## SPS2 Sporulation-specific protein 2 in Saccharomyces cerevisiae

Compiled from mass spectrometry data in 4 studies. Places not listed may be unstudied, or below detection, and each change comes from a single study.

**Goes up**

  10 h vs 0 h in sporulation medium [diploid SK1 budding yeast cells]: 5.9x (n=3)

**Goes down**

  glycerol-evolved clones vs parental strain, grown in the glycerol evolution medium [diploid wine yeast Saccharomyces cerevisiae cultures grown in the glycerol evolution medium (glycerol, phenylalanine, threonine)]: 4.2x (n=3)
  ndt80 deletion vs wild type, both at 10 h in sporulation medium [diploid SK1 budding yeast cells]: 7.6x (n=3)

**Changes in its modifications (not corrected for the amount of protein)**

  T225 phosphorylation (P08459): rapamycin for 1 h vs untreated, in npr1 deletion cells [Saccharomyces cerevisiae cells grown in synthetic dextrose complete medium]: 1.7x higher (n=3)
  T27 phosphorylation (P08459): nitrogen starvation vs exponential growth, wild type [Saccharomyces cerevisiae wild-type cells grown in synthetic dextrose complete medium]: 1.9x higher (n=6)